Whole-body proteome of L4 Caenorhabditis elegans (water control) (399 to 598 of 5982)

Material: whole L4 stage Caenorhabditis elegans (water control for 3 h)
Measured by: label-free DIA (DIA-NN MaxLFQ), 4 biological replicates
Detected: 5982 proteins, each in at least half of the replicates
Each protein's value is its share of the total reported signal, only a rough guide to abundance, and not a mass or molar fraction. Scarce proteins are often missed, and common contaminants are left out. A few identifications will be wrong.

399. T02G5.7 [0.04%]
400. eif-3.F (Eukaryotic translation initiation factor 3 subunit F) [Q18967] [0.04%]
401. H21P03.1 (HTH cro\/C1-type domain-containing protein) [0.039%]
402. lec-3 (32 kDa beta-galactoside-binding lectin lec-3) [Q09581] [0.039%]
403. F36A2.7 [0.039%]
404. Y43F4B.5a [0.039%]
405. hsp-12.2 (Heat shock protein Hsp-12.2) [P34328] [0.039%]
406. tars-1 (Threonine--tRNA ligase, cytoplasmic) [P52709] [0.039%]
407. pfn-1 (Profilin-1) [Q9XW16] [0.039%]
408. T23E7.2e [0.038%]
409. bckd-1A (2-oxoisovalerate dehydrogenase subunit alpha, mitochondrial) [O45924] [0.038%]
410. ldh-1 (L-lactate dehydrogenase) [Q27888] [0.038%]
411. C34G6.6a [0.038%]
412. pas-3 (Proteasome subunit alpha type-4) [Q9N599] [0.038%]
413. gsr-1 (Glutathione reductase, mitochondrial) [Q93379] [0.038%]
414. ads-1 (Alkyldihydroxyacetonephosphate synthase) [O45218] [0.038%]
415. nucl-1 (Nucleolin homolog 1) [O45181] [0.038%]
416. clik-2 (Calponin-like protein clik-2) [Q09936] [0.038%]
417. M04G12.2 (Cathepsin X) [0.038%]
418. E04F6.5a (Probable acyl-CoA dehydrogenase) [0.038%]
419. idhb-1 (Probable isocitrate dehydrogenase [NAD] subunit beta, mitochondrial) [Q93353] [0.038%]
420. Y56A3A.32a [0.037%]
421. Y54F10AM.5 (NADH dehydrogenase [ubiquinone] 1 alpha subcomplex subunit 8) [0.037%]
422. Y39A1C.3 (CSD domain-containing protein) [0.037%]
423. gpb-1 (Guanine nucleotide-binding protein subunit beta-1) [P17343] [0.037%]
424. F58G1.4 [0.037%]
425. K02D7.1a (Purine nucleoside phosphorylase) [0.037%]
426. C47B2.4 (Proteasome subunit beta) [0.037%]
427. eif-3.K (Eukaryotic translation initiation factor 3 subunit K) [Q9XUP3] [0.037%]
428. F59C6.5 (NADH dehydrogenase [ubiquinone] 1 beta subcomplex subunit 10) [0.037%]
429. F25H8.5a [0.037%]
430. H04M03.4 (Amino_oxidase domain-containing protein) [0.037%]
431. T18H9.2 (Peptidase A1 domain-containing protein) [0.037%]
432. R151.2a (Ribose-phosphate diphosphokinase) [0.037%]
433. cpl-1 (Cathepsin L-like) [O45734] [0.036%]
434. F09E5.3 (Putative deoxyribose-phosphate aldolase) [Q19264] [0.036%]
435. T05H4.5 (NADH-cytochrome b5 reductase) [0.036%]
436. pfn-2 (Profilin-2) [Q20025] [0.036%]
437. rsp-1 (Probable splicing factor, arginine/serine-rich 1) [Q23121] [0.036%]
438. rsp-3 (Probable splicing factor, arginine/serine-rich 3) [Q9NEW6] [0.036%]
439. nlt-1 (Non-specific lipid-transfer protein-like 1) [Q23655] [0.036%]
440. gst-1 (Glutathione S-transferase P) [P10299] [0.036%]
441. F53A9.10 [0.036%]
442. F25B4.1 (Aminomethyltransferase) [0.036%]
443. F40E10.3 (Calsequestrin) [0.036%]
444. ifc-1 (Intermediate filament protein ifc-1) [O45168] [0.035%]
445. T10E9.7 (NADH dehydrogenase [ubiquinone] iron-sulfur protein 3, mitochondrial) [0.035%]
446. cri-3 (Conserved regulator of innate immunity protein 3) [Q21018] [0.035%]
447. Y63D3A.7 (NADH dehydrogenase [ubiquinone] 1 alpha subcomplex subunit 2) [0.035%]
448. W01A11.4 (Galectin) [0.035%]
449. F58G4.1 [0.035%]
450. got-1.2 (Aspartate aminotransferase, cytoplasmic) [Q22067] [0.035%]
451. Y71H2AM.5 [0.035%]
452. pam-1 (Puromycin-sensitive aminopeptidase) [Q4TT88] [0.035%]
453. adh-1 (Alcohol dehydrogenase 1) [Q17334] [0.034%]
454. nmt-1 (Probable glycylpeptide N-tetradecanoyltransferase) [P46548] [0.034%]
455. map-2 (Methionine aminopeptidase 2) [H1UBK1] [0.034%]
456. F42A10.5 [0.034%]
457. glh-1 (ATP-dependent RNA helicase glh-1) [P34689] [0.034%]
458. C27H6.4c (TPR_REGION domain-containing protein) [0.034%]
459. F29G6.3a [0.034%]
460. pas-4 (Proteasome subunit alpha type-7) [Q95005] [0.034%]
461. Y39E4B.1 [0.034%]
462. ndua-12 (Probable NADH dehydrogenase [ubiquinone] 1 alpha subcomplex subunit 12) [Q9N2W7] [0.034%]
463. stt-3 (Dolichyl-diphosphooligosaccharide--protein glycosyltransferase subunit stt-3) [P46975] [0.034%]
464. sdhb-1 (Succinate dehydrogenase [ubiquinone] iron-sulfur subunit, mitochondrial) [Q09545] [0.034%]
465. mif-2 (MIF-like protein mif-2) [Q18785] [0.034%]
466. R05F9.6 (Phosphoglucomutase (alpha-D-glucose-1,6-bisphosphate-dependent)) [0.033%]
467. ndua-5 (Probable NADH dehydrogenase [ubiquinone] 1 alpha subcomplex subunit 5) [Q18359] [0.033%]
468. bcat-1 (Branched-chain-amino-acid aminotransferase, cytosolic) [P54688] [0.033%]
469. C44F1.3 (Galectin) [0.033%]
470. gars-1 (Glycine--tRNA ligase) [Q10039] [0.033%]
471. rsp-6 (Probable splicing factor, arginine/serine-rich 6) [Q18409] [0.033%]
472. asb-1 (ATP synthase F(0) complex subunit B1, mitochondrial) [Q20053] [0.033%]
473. nra-4 (Nicotinic receptor-associated protein 4) [H2KYE0] [0.033%]
474. rpn-3 (26S proteasome non-ATPase regulatory subunit 3) [Q04908] [0.033%]
475. M03F4.7a [0.033%]
476. Y40B1B.5 (Eukaryotic translation initiation factor 3 30 kDa subunit) [0.033%]
477. mthf-1 (Probable methylenetetrahydrofolate reductase (NADPH)) [Q17693] [0.033%]
478. hadb-1 (Probable 3-ketoacyl-CoA thiolase) [P34255] [0.033%]
479. T05A7.4 [0.033%]
480. ZK6.10a [0.033%]
481. K08H10.1k [0.033%]
482. Y59A8A.3 [0.033%]
483. cpr-4 (Cathepsin B-like cysteine proteinase 4) [P43508] [0.033%]
484. K12C11.1a (AMP_N domain-containing protein) [0.033%]
485. W02B12.15a (ZnF_CDGSH domain-containing protein) [0.032%]
486. F52B11.3 [0.032%]
487. rpt-3 (Probable 26S proteasome regulatory subunit 6B) [P46502] [0.032%]
488. F26H9.5 (Probable phosphoserine aminotransferase) [P91856] [0.032%]
489. sti-1 (Stress-induced-phosphoprotein 1) [O16259] [0.032%]
490. T25G12.5 (Probable acyl-CoA dehydrogenase) [0.032%]
491. ZK973.10 (NADH dehydrogenase [ubiquinone] iron-sulfur protein 4, mitochondrial) [0.032%]
492. Y60A3A.9 (GOLD domain-containing protein) [0.032%]
493. dpy-18 (Prolyl 4-hydroxylase subunit alpha-1) [Q10576] [0.032%]
494. moma-1 (MICOS complex subunit MIC27) [Q21154] [0.032%]
495. F40A3.3 (Phosphatidylethanolamine-binding protein homolog F40A3.3) [O16264] [0.032%]
496. F29B9.11 [0.032%]
497. ttx-7 (Inositol monophosphatase ttx-7) [Q19420] [0.032%]
498. tomm-20 (Mitochondrial import receptor subunit TOM20 homolog) [Q19766] [0.032%]
499. Y48A6B.3 (Putative H/ACA ribonucleoprotein complex subunit 2-like protein) [Q9XXD4] [0.032%]
500. nkb-3 (Probable sodium/potassium-transporting ATPase subunit beta-3) [Q9XUY5] [0.032%]
501. pas-6 (Proteasome subunit alpha type-1) [O44156] [0.032%]
502. eif-3.G (Eukaryotic translation initiation factor 3 subunit G) [Q19706] [0.032%]
503. C01G8.5b (Moesin\/ezrin\/radixin homolog 1) [0.032%]
504. F59B1.2 [0.032%]
505. F56B3.5 [0.031%]
506. glh-4 (ATP-dependent RNA helicase glh-4) [O76743] [0.031%]
507. Y66H1B.2a (C. elegans filamin (fln-1a full length isoform)) [0.031%]
508. T25B9.9 (6-phosphogluconate dehydrogenase, decarboxylating) [Q17761] [0.031%]
509. eif-3.H (Eukaryotic translation initiation factor 3 subunit H) [O01974] [0.031%]
510. ZC434.5 (Glutamate--tRNA ligase) [0.031%]
511. K08D12.1 (Proteasome subunit beta) [0.031%]
512. Y67D8C.10a (Calcium-transporting ATPase) [0.031%]
513. deb-1 (Vinculin) [P19826] [0.031%]
514. ribo-1 (Dolichyl-diphosphooligosaccharide--protein glycosyltransferase subunit 1) [Q9GZH4] [0.031%]
515. sup-1 (Protein SUP-1) [Q9XWU2] [0.03%]
516. paa-1 (Probable serine/threonine-protein phosphatase PP2A regulatory subunit) [Q09543] [0.03%]
517. art-1 (Probable very-long-chain enoyl-CoA reductase art-1) [Q9N5Y2] [0.03%]
518. nars-1 (Asparagine--tRNA ligase, cytoplasmic) [Q19722] [0.03%]
519. K06A5.6 (Probable acyl-CoA dehydrogenase) [0.03%]
520. F53E2.2 (Actin-depolymerizing factor 1, isoforms a/b) [Q07750] [0.03%]
521. F49E2.5d [0.03%]
522. snr-2 (Probable small nuclear ribonucleoprotein-associated protein B) [P91918] [0.03%]
523. C32F10.8a (Alanine transaminase) [0.03%]
524. ipgm-1 (2,3-bisphosphoglycerate-independent phosphoglycerate mutase) [G5EFZ1] [0.03%]
525. T19B10.2 [0.03%]
526. C28H8.3 (Uncharacterized helicase C28H8.3) [Q09475] [0.03%]
527. C44H4.3 [0.03%]
528. copg-1 (Probable coatomer subunit gamma) [Q22498] [0.03%]
529. dpyd-1 (Dihydropyrimidine dehydrogenase [NADP(+)]) [Q18164] [0.03%]
530. Y87G2A.8a (Glucose-6-phosphate isomerase) [0.03%]
531. pbs-4 (Proteasome subunit beta type-2) [P91477] [0.03%]
532. F13H8.7 (CN hydrolase domain-containing protein) [0.029%]
533. vha-9 (Probable V-type proton ATPase subunit F) [Q23680] [0.029%]
534. eif-3.B (Eukaryotic translation initiation factor 3 subunit B) [Q9XWI6] [0.029%]
535. Y71H2AM.11 (M20_dimer domain-containing protein) [0.029%]
536. H03A11.2 [0.029%]
537. snr-7 (Probable small nuclear ribonucleoprotein G) [Q9N4G9] [0.029%]
538. mtss-1 (Single-stranded DNA-binding protein, mitochondrial) [P34496] [0.029%]
539. Y37E3.17a [0.029%]
540. vha-1 (V-type proton ATPase 16 kDa proteolipid subunit c 1) [Q21898] [0.029%]
541. Y54E10BL.5 (NADH dehydrogenase [ubiquinone] iron-sulfur protein 5) [0.029%]
542. F58D5.1a [0.029%]
543. Y54F10AM.8 (Putative phospholipase B-like 3) [Q9BL07] [0.029%]
544. gpdh-2 (Probable glycerol-3-phosphate dehydrogenase 2) [P34517] [0.029%]
545. ZK6.11a [0.029%]
546. F32A5.4 (Uncharacterized protein F32A5.4) [Q19948] [0.029%]
547. lbp-5 (Fatty acid-binding protein homolog 5) [O01814] [0.028%]
548. W06H8.1a [0.028%]
549. immt-1 (MICOS complex subunit MIC60-1) [Q22505] [0.028%]
550. pbs-3 (Proteasome subunit beta type-3) [Q23237] [0.028%]
551. fat-2 (Delta(12) fatty acid desaturase fat-2) [G5EGA5] [0.028%]
552. sod-2 (Superoxide dismutase [Mn] 1, mitochondrial) [P31161] [0.028%]
553. spg-7 (AFG3-like protein spg-7) [Q9N3T5] [0.028%]
554. gas-1 (Probable NADH dehydrogenase [ubiquinone] iron-sulfur protein 2, mitochondrial) [Q93873] [0.028%]
555. adh-5 (Alcohol dehydrogenase class-3) [Q17335] [0.028%]
556. F40F9.6b (DUF5110 domain-containing protein) [0.028%]
557. mtrr-1 (Methionine synthase reductase) [Q17574] [0.028%]
558. atad-3 (ATPase family AAA domain-containing protein 3) [Q20748] [0.028%]
559. B0272.3 (Probable 3-hydroxyacyl-CoA dehydrogenase B0272.3) [P41938] [0.028%]
560. Y69F12A.2a (Aldedh domain-containing protein) [0.028%]
561. ttn-1 (Titin homolog) [G4SLH0] [0.028%]
562. vha-5 (V-type proton ATPase 116 kDa subunit a 2) [G5EEK9] [0.028%]
563. VC5.3a [0.028%]
564. uev-1 (Ubiquitin-conjugating enzyme E2 variant 1) [O45495] [0.028%]
565. Y55F3AM.13 [0.028%]
566. F13B9.1a (Protein transport protein sec16) [0.028%]
567. dao-5 (Nucleolar protein dao-5) [Q9XVS4] [0.028%]
568. tomm-40 (Mitochondrial import receptor subunit TOM40 homolog) [Q18090] [0.028%]
569. W05G11.6 (Phosphoenolpyruvate carboxykinase (GTP)) [0.028%]
570. pbs-5 (Proteasome subunit pbs-5) [Q9XUV0] [0.028%]
571. rab-6.2 (Ras-related protein rab-6.2) [Q22782] [0.028%]
572. C15H9.9 [0.027%]
573. C16A3.5 (NADH dehydrogenase [ubiquinone] 1 beta subcomplex subunit 9) [0.027%]
574. C14F11.6 [0.027%]
575. B0334.3a [0.027%]
576. T28F4.5 [0.027%]
577. C46G7.4h (ZM domain-containing protein) [0.027%]
578. VF13D12L.3 [0.027%]
579. F35G12.2 (Isocitrate dehydrogenase) [0.027%]
580. ttr-15 (Transthyretin-like protein 15) [Q22288] [0.027%]
581. F56D12.1a (L-glutamate gamma-semialdehyde dehydrogenase) [0.027%]
582. hpd-1 (4-hydroxyphenylpyruvate dioxygenase) [Q22633] [0.027%]
583. K04G7.4a (NADH dehydrogenase [ubiquinone] 1 alpha subcomplex subunit 10, mitochondrial) [0.027%]
584. C23G10.2 (RutC family protein C23G10.2) [Q10121] [0.027%]
585. Y34D9A.6 (Glutaredoxin domain-containing protein) [0.027%]
586. eif-3.L (Eukaryotic translation initiation factor 3 subunit L) [Q95QW0] [0.027%]
587. T09B4.8 [0.027%]
588. K12H4.5 (Uncharacterized protein K12H4.5) [P34526] [0.027%]
589. Y116A8C.35a [0.027%]
590. rpn-6.1 (Probable 26S proteasome regulatory subunit rpn-6.1) [Q20938] [0.027%]
591. C29F3.1 [0.027%]
592. daf-22 (Non-specific lipid-transfer protein-like 2) [G5EDP2] [0.027%]
593. iars-1 (Isoleucine--tRNA ligase, cytoplasmic) [Q21926] [0.027%]
594. sft-4 (Surfeit locus protein 4 homolog) [Q18864] [0.026%]
595. rho-1 (Ras-like GTP-binding protein rhoA) [Q22038] [0.026%]
596. F58E10.3a (RNA helicase) [0.026%]
597. ostd-1 (Dolichyl-diphosphooligosaccharide--protein glycosyltransferase subunit 2) [P91390] [0.026%]
598. F58B3.1 [0.026%]